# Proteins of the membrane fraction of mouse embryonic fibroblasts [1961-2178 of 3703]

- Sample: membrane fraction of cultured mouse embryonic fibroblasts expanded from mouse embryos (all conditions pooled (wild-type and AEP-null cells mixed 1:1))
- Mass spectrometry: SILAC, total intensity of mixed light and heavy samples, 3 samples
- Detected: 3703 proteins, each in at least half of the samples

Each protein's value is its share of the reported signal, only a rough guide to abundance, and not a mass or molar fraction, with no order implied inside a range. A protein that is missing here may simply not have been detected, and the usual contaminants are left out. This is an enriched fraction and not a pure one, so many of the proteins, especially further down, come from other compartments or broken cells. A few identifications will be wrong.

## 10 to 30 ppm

| gene | name | annotated in |
| --- | --- | --- |
| Abhd11 | sn-1-specific diacylglycerol lipase ABHD11 | mitochondrion |
| Abi1 | Abl interactor 1 | cytoplasm and nucleus |
| Abracl | Costars family protein ABRACL |  |
| Acox1 | Peroxisomal acyl-coenzyme A oxidase 1 | peroxisome |
| Acp2 | Lysosomal acid phosphatase | lysosome |
| Afap1 | Actin filament-associated protein 1 | cytoplasm and cytoskeleton |
| Akap1 | A-kinase anchor protein 1, mitochondrial | mitochondrion and endoplasmic reticulum |
| Akr7a2 | Aflatoxin B1 aldehyde reductase member 2 | mitochondrion and Golgi |
| Ap3s1 | AP-3 complex subunit sigma-1 | Golgi and cytoplasmic vesicle membrane |
| Apoo | MICOS complex subunit Mic26 | mitochondrion and endoplasmic reticulum |
| Appl1 | DCC-interacting protein 13-alpha | early endosome membrane and nucleus |
| Arl3 | ADP-ribosylation factor-like protein 3 | Golgi and cytoplasm |
| Armc1 | Armadillo repeat-containing protein 1 | cytoplasm and mitochondrion |
| Asap1 | Arf-GAP with SH3 domain, ANK repeat and PH domain-containing protein 1 | cytoplasm and membrane |
| Ascc3 | Activating signal cointegrator 1 complex subunit 3 | nucleus and cytoplasm |
| Atp1b1 | Sodium/potassium-transporting ATPase subunit beta-1 | cell membrane and apical cell membrane |
| Atp6ap1 | V-type proton ATPase subunit S1 | endoplasmic reticulum and cytoplasmic vesicle |
| Atp6v0a2 | V-type proton ATPase 116 kDa subunit a 2 | cell membrane and endosome membrane |
| Aup1 | Lipid droplet-regulating VLDL assembly factor AUP1 | endoplasmic reticulum and lipid droplet |
| Bicd2 | Protein bicaudal D homolog 2 | Golgi and cytoplasm |
| Btf3l4 | Transcription factor BTF3 homolog 4 |  |
| C1qtnf3 | Complement C1q tumor necrosis factor-related protein 3 | secreted |
| Cacna2d1 | Voltage-dependent calcium channel subunit alpha-2/delta-1 | membrane and cell membrane |
| Cask | Peripheral plasma membrane protein CASK | nucleus and cytoplasm |
| Cdh11 | Cadherin-11 | cell membrane |
| Cdk5rap3 | CDK5 regulatory subunit-associated protein 3 | endoplasmic reticulum and cytoplasm |
| Chmp3 | Charged multivesicular body protein 3 | cytoplasm and cytosol |
| Chmp6 | Charged multivesicular body protein 6 | endomembrane system and endosome membrane |
| Clcc1 | Chloride channel CLIC-like protein 1 | endoplasmic reticulum |
| Clip1 | CAP-Gly domain-containing linker protein 1 | cytoplasm and cytoskeleton |
| Clptm1l | Lipid scramblase CLPTM1L | endoplasmic reticulum |
| Cmtm7 | CKLF-like MARVEL transmembrane domain-containing protein 7 | membrane |
| Coasy | Bifunctional coenzyme A synthase | cytoplasm and mitochondrion |
| Cog4 | Conserved oligomeric Golgi complex subunit 4 | cytoplasm and cytosol |
| Cog5 | Conserved oligomeric Golgi complex subunit 5 | cytoplasm and cytosol |
| Commd3 | COMM domain-containing protein 3 | cytoplasm and nucleus |
| Comtd1 | Catechol O-methyltransferase domain-containing protein 1 | membrane |
| Crlf1 | Cytokine receptor-like factor 1 | secreted |
| Crocc | Rootletin | cytoplasm and cytoskeleton |
| Ddr2 | Discoidin domain-containing receptor 2 | cell membrane |
| Dhcr24 | Delta(24)-sterol reductase | endoplasmic reticulum and Golgi |
| Dhx30 | ATP-dependent RNA helicase DHX30 | cytoplasm and mitochondrion |
| Dnaaf10 | Dynein axonemal assembly factor 10 | dynein axonemal particle |
| Dnajb1 | DnaJ homolog subfamily B member 1 | cytoplasm and nucleus |
| Dnajc7 | DnaJ homolog subfamily C member 7 | cytoplasm and nucleus |
| Dnm3 | Dynamin-3 | cytoplasm and cytoskeleton |
| Dpm3 | Dolichol-phosphate mannosyltransferase subunit 3 | endoplasmic reticulum |
| Dpp7 | Dipeptidyl peptidase 2 | lysosome and cytoplasmic vesicle |
| Dynlt3 | Dynein light chain Tctex-type 3 | nucleus and cytoplasm |
| Ece1 | Endothelin-converting enzyme 1 | cell membrane |
| Eef1e1 | Eukaryotic translation elongation factor 1 epsilon-1 | cytoplasm and nucleus |
| Eif2s3y | Eukaryotic translation initiation factor 2 subunit 3, Y-linked |  |
| Enah | Protein enabled homolog | cytoplasm and cytoskeleton |
| Eno3 | Beta-enolase | cytoplasm |
| Epm2aip1 | EPM2A-interacting protein 1 | endoplasmic reticulum |
| Erh | Enhancer of rudimentary homolog | nucleus |
| Ermp1 | Endoplasmic reticulum metallopeptidase 1 | endoplasmic reticulum |
| Fah | Fumarylacetoacetase |  |
| Fam91a1 | Protein FAM91A1 | Golgi and cytoplasmic vesicle |
| Fblim1 | Filamin-binding LIM protein 1 | cell junction and focal adhesion |
| Fkbp14 | Peptidyl-prolyl cis-trans isomerase FKBP14 | endoplasmic reticulum |
| Fkbp15 | FK506-binding protein 15 | cytoplasm and cell projection |
| Fndc3a | Fibronectin type-III domain-containing protein 3A | Golgi |
| Gadd45gip1 | Large ribosomal subunit protein mL64 | mitochondrion and nucleus |
| Gfm2 | Ribosome-releasing factor 2, mitochondrial | mitochondrion |
| Glmp | Glycosylated lysosomal membrane protein | lysosome |
| Gmfb | Glia maturation factor beta |  |
| Grhpr | Glyoxylate reductase/hydroxypyruvate reductase |  |
| Gstm5 | Glutathione S-transferase Mu 5 | cytoplasm |
| Gypc | Glycophorin-C | cell membrane |
| H4c1 | Histone H4 | nucleus and chromosome |
| Hdac2 | Histone deacetylase 2 | nucleus and cytoplasm |
| Hmgcs1 | Hydroxymethylglutaryl-CoA synthase, cytoplasmic | cytoplasm |
| Hnrnpc | Heterogeneous nuclear ribonucleoproteins C1/C2 | nucleus |
| Hras | GTPase HRas | cell membrane and Golgi |
| Hsdl2 | Hydroxysteroid dehydrogenase-like protein 2 | peroxisome and mitochondrion |
| Idi1 | Isopentenyl-diphosphate Delta-isomerase 1 | peroxisome |
| Itfg1 | T-cell immunomodulatory protein | secreted and membrane |
| Itga1 | Integrin alpha-1 | membrane |
| Itga6 | Integrin alpha-6 | cell membrane |
| Jak1 | Tyrosine-protein kinase JAK1 | endomembrane system |
| Kif1a | Kinesin-like protein KIF1A | cytoplasm and cytoskeleton |
| Kras/Hras | GTPase KRas | cell membrane and endomembrane system |
| Lamb2 | Laminin subunit beta-2 | secreted and extracellular space |
| Llgl1 | Lethal(2) giant larvae protein homolog 1 | early endosome membrane and Golgi |
| Lrrc8a | Volume-regulated anion channel subunit LRRC8A | cell membrane and lysosome |
| Ltbp2 | Latent-transforming growth factor beta-binding protein 2 | secreted and extracellular space |
| Lyz1/Lyz2 | Lysozyme C-1 | secreted |
| Map2k4 | Dual specificity mitogen-activated protein kinase kinase 4 | cytoplasm and nucleus |
| Mavs | Mitochondrial antiviral-signaling protein | mitochondrion and peroxisome |
| Mboat7 | Membrane-bound acylglycerophosphatidylinositol O-acyltransferase MBOAT7 | endoplasmic reticulum |
| Mcat | Malonyl-CoA-acyl carrier protein transacylase, mitochondrial | mitochondrion |
| Mfn2 | Mitofusin-2 | mitochondrion |
| Mrpl10 | Large ribosomal subunit protein uL10m | mitochondrion |
| Mrpl21 | Large ribosomal subunit protein bL21m | mitochondrion |
| Mrpl23 | Large ribosomal subunit protein uL23m | mitochondrion |
| Mrpl40 | Large ribosomal subunit protein mL40 | mitochondrion |
| Mrpl45 | Large ribosomal subunit protein mL45 | mitochondrion |
| Mrps15 | Small ribosomal subunit protein uS15m | mitochondrion |
| Mrps18b | Small ribosomal subunit protein mS40 | mitochondrion |
| Mrps31 | Small ribosomal subunit protein mS31 | mitochondrion |
| Mta1/Mta3 | Metastasis-associated protein MTA1 | nucleus and cytoplasm |
| Mtor | Serine/threonine-protein kinase mTOR | lysosome and endoplasmic reticulum |
| Mtpap | Poly(A) RNA polymerase, mitochondrial | cytoplasm and mitochondrion |
| Mtrex | Exosome RNA helicase MTR4 | nucleus and nucleoplasm |
| Mtx1 | Metaxin-1 | mitochondrion |
| Myg1 | MYG1 exonuclease | nucleus and nucleoplasm |
| Myo9b | Unconventional myosin-IXb | cytoplasm and cell cortex |
| Nagk | N-acetyl-D-glucosamine kinase |  |
| Naglu | Alpha-N-acetylglucosaminidase |  |
| Ncapd2 | Condensin complex subunit 1 | nucleus and cytoplasm |
| Ncbp1 | Nuclear cap-binding protein subunit 1 | nucleus and cytoplasm |
| Nceh1 | Neutral cholesterol ester hydrolase 1 | cell membrane and microsome |
| Nectin2 | Nectin-2 | cell membrane |
| Nedd8 | Ubiquitin-like protein NEDD8 | nucleus |
| Nemf | Ribosome quality control complex subunit NEMF | cytoplasm and cytosol |
| Nenf | Neudesin | secreted and extracellular space |
| Nipsnap3b | Protein NipSnap homolog 3B | cytoplasm and cytosol |
| Npm3 | Nucleoplasmin-3 | nucleus and nucleolus |
| Nt5c2 | Cytosolic purine 5'-nucleotidase | cytoplasm and cytosol |
| Nub1 | NEDD8 ultimate buster 1 | nucleus |
| Nudcd1 | NudC domain-containing protein 1 | cytoplasm and nucleus |
| Nutf2 | Nuclear transport factor 2 | cytoplasm and cytosol |
| Osbp | Oxysterol-binding protein 1 | cytoplasm and cytosol |
| Osmr | Oncostatin-M-specific receptor subunit beta | membrane |
| Pafah1b3 | Platelet-activating factor acetylhydrolase IB subunit alpha1 | cytoplasm |
| Parp3 | Protein mono-ADP-ribosyltransferase PARP3 | nucleus and chromosome |
| Pdcd6 | Programmed cell death protein 6 | endoplasmic reticulum and cytoplasmic vesicle |
| Pde4dip | Myomegalin | cytoplasm and cytoskeleton |
| Pdp1 | [Pyruvate dehydrogenase [acetyl-transferring]]-phosphatase 1, mitochondrial | mitochondrion |
| Pdzrn3 | E3 ubiquitin-protein ligase PDZRN3 | synapse and cytoplasm |
| Pfn2 | Profilin-2 | cytoplasm and cytoskeleton |
| Pi4k2a | Phosphatidylinositol 4-kinase type 2-alpha | Golgi and membrane raft |
| Pin4 | Peptidyl-prolyl cis-trans isomerase NIMA-interacting 4 | nucleus and nucleolus |
| Plscr1 | Phospholipid scramblase 1 | cell membrane and nucleus |
| Poglut1 | Protein O-glucosyltransferase 1 | endoplasmic reticulum |
| Polr2e | DNA-directed RNA polymerases I, II, and III subunit RPABC1 | nucleus and nucleolus |
| Ppp1r21 | Protein phosphatase 1 regulatory subunit 21 | early endosome |
| Ppp4r3a | Serine/threonine-protein phosphatase 4 regulatory subunit 3A | cytoplasm and cytoskeleton |
| Prkag1 | 5'-AMP-activated protein kinase subunit gamma-1 |  |
| Prkcd | Protein kinase C delta type | cytoplasm and perinuclear region |
| Prkra | Interferon-inducible double-stranded RNA-dependent protein kinase activator A | cytoplasm and perinuclear region |
| Prrc2a | Protein PRRC2A | cytoplasm and nucleus |
| Psen1 | Presenilin-1 | endoplasmic reticulum and Golgi |
| Psmd9 | 26S proteasome non-ATPase regulatory subunit 9 |  |
| Ptms | Parathymosin |  |
| Ptp4a2 | Protein tyrosine phosphatase type IVA 2 | cell membrane and early endosome |
| Ptpra | Receptor-type tyrosine-protein phosphatase alpha | cell membrane and cell junction |
| Rab11a | Ras-related protein Rab-11A | cell membrane and endosome membrane |
| Rab22a | Ras-related protein Rab-22A | endosome membrane and cell membrane |
| Rab33b | Ras-related protein Rab-33B | Golgi and preautophagosomal structure membrane |
| Rap2b | Ras-related protein Rap-2b | recycling endosome membrane |
| Rasa3 | Ras GTPase-activating protein 3 |  |
| Rbx1 | E3 ubiquitin-protein ligase RBX1 | cytoplasm and nucleus |
| Rhob | Rho-related GTP-binding protein RhoB | late endosome membrane and cell membrane |
| Rmdn1 | Regulator of microtubule dynamics protein 1 | cytoplasm and cytoskeleton |
| Rpap1 | RNA polymerase II-associated protein 1 | nucleus |
| Rpl37 | Large ribosomal subunit protein eL37 | cytoplasm |
| Rraga | Ras-related GTP-binding protein A | cytoplasm and nucleus |
| Rrm2 | Ribonucleoside-diphosphate reductase subunit M2 | cytoplasm and nucleus |
| Scamp2 | Secretory carrier-associated membrane protein 2 | Golgi and recycling endosome membrane |
| Sco2 | Protein SCO2 homolog, mitochondrial | mitochondrion |
| Scyl1 | N-terminal kinase-like protein | cytoplasm and cytoskeleton |
| Sf1 | Splicing factor 1 | nucleus |
| Sf3b2 | Splicing factor 3B subunit 2 | nucleus |
| Skic8 | Superkiller complex protein 8 | nucleus and cytoplasm |
| Slc12a7 | Solute carrier family 12 member 7 | cell membrane |
| Slc25a10 | Mitochondrial dicarboxylate carrier | mitochondrion |
| Slc4a7 | Sodium bicarbonate cotransporter 3 | basolateral cell membrane and apical cell membrane |
| Slc8a1 | Sodium/calcium exchanger 1 | cell membrane |
| Smc4 | Structural maintenance of chromosomes protein 4 | nucleus and cytoplasm |
| Smpd1 | Sphingomyelin phosphodiesterase | lysosome and lipid droplet |
| Smpd2 | Sphingomyelin phosphodiesterase 2 | cell membrane |
| Snrpe | Small nuclear ribonucleoprotein E | cytoplasm and cytosol |
| Snx30 | Sorting nexin-30 | early endosome membrane |
| Srp19 | Signal recognition particle 19 kDa protein | cytoplasm and nucleus |
| Srpk1 | SRSF protein kinase 1 | cytoplasm and nucleus |
| Ssbp1 | Single-stranded DNA-binding protein, mitochondrial | mitochondrion |
| Sting1 | Stimulator of interferon genes protein | endoplasmic reticulum and cytoplasm |
| Strn4 | Striatin-4 | cytoplasm and membrane |
| Stx5 | Syntaxin-5 | endoplasmic reticulum and Golgi |
| Stx8 | Syntaxin-8 | membrane |
| Stxbp3 | Syntaxin-binding protein 3 | cytoplasm and cytosol |
| Sumo1 | Small ubiquitin-related modifier 1 | nucleus and cytoplasm |
| Sumo2/Sumo3 | Small ubiquitin-related modifier 2 | nucleus and pml body |
| Surf1 | Surfeit locus protein 1 | mitochondrion |
| Syne1 | Nesprin-1 | nucleus and cytoplasm |
| Sypl1 | Synaptophysin-like protein 1 | cytoplasmic vesicle membrane and melanosome |
| Tbc1d15 | TBC1 domain family member 15 | cytoplasm |
| Tbcb | Tubulin-folding cofactor B | cytoplasm and cytoskeleton |
| Tbcd | Tubulin-specific chaperone D | cell junction and tight junction |
| Thbd | Thrombomodulin | membrane |
| Timm17a | Mitochondrial import inner membrane translocase subunit Tim17-A | mitochondrion |
| Timm23 | Mitochondrial import inner membrane translocase subunit Tim23 | mitochondrion |
| Tiprl | TIP41-like protein | cytoplasm |
| Tjp2 | Tight junction protein 2 | cell junction and adherens junction |
| Tm9sf1 | Transmembrane 9 superfamily member 1 | lysosome and cytoplasmic vesicle |
| Tmco1 | Calcium load-activated calcium channel | endoplasmic reticulum and Golgi |
| Tmem120a | Transmembrane protein 120A | cell membrane and nucleus |
| Tns3 | Tensin-3 | cell junction and focal adhesion |
| Tom1l2 | TOM1-like protein 2 |  |
| Tpbg | Trophoblast glycoprotein | cell membrane |
| Tpr | Nucleoprotein TPR | nucleus and nuclear pore complex |
| Trip10 | Cdc42-interacting protein 4 | cytoplasm and cytoskeleton |
| Trip12 | E3 ubiquitin-protein ligase TRIP12 | nucleus and nucleoplasm |
| Tspan31 | Tetraspanin-31 | membrane |
| Txlna | Alpha-taxilin |  |
| Txndc2 | Thioredoxin domain-containing protein 2 | cytoplasm |
| U2surp | U2 snRNP-associated SURP motif-containing protein | nucleus |
| Ube2v1 | Ubiquitin-conjugating enzyme E2 variant 1 | nucleus |
| Vamp2 | Vesicle-associated membrane protein 2 | cytoplasmic vesicle and secretory vesicle |
| Vbp1 | Prefoldin subunit 3 | cytoplasm and nucleus |
| Vps26c | Vacuolar protein sorting-associated protein 26C | endosome |
| Wdr5 | WD repeat-containing protein 5 | nucleus |
| Wdr77 | Methylosome protein WDR77 | nucleus and cytoplasm |
| Yap1 | Transcriptional coactivator YAP1 | cytoplasm and nucleus |
| Yipf3 | Protein YIPF3 | cell membrane and Golgi |
| Ythdf2 | YTH domain-containing family protein 2 | cytoplasm and cytosol |